Pleurotus ostreatus PLEOSDRAFT_1064819 – Acetoacetate-CoA ligase [A0A067NV45]

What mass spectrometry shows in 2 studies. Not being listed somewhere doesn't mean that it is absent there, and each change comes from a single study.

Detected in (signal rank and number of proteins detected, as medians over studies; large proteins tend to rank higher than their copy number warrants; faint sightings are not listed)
cultured cells: #1500 of 3500 (2 studies, 1400 to 1600)

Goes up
xylose only vs glucose only as carbon source — Pleurotus ostreatus mycelium grown in submerged culture — 1.6-fold (n=2)
30% glucose/70% xylose vs glucose only as carbon source — Pleurotus ostreatus mycelium grown in submerged culture — 1.5-fold (n=2)